Vitis vinifera VIT_04s0044g01750 – Thioredoxin reductase

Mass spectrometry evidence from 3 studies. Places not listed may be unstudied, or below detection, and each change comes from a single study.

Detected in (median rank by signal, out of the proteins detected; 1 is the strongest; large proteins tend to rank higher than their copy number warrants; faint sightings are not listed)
• berry skin	rank 170 of 1000 (1 study)
• leaf petiole (Vitis vinifera with Grapevine red blotch virus)	rank 400 of 4000 (1 study)
• berry skin (Vitis vinifera with Vitis berlandieri with Vitis riparia)	rank 240 of 1000 (1 study)
• berry skin (Vitis vinifera with Vitis labrusca)	rank 260 of 820 (1 study)
• leaf petiole	rank 580 of 3900 (1 study)
• young leaf (Vitis vinifera with Grapevine red blotch virus)	rank 510 of 2400 (1 study)
• young leaf	rank 560 of 2400 (1 study)
• leaf (Vitis vinifera with Grapevine red blotch virus)	rank 830 of 3000 (1 study)
• leaf	rank 850 of 2900 (1 study)
• berry mesocarp	rank 660 of 1400 (1 study)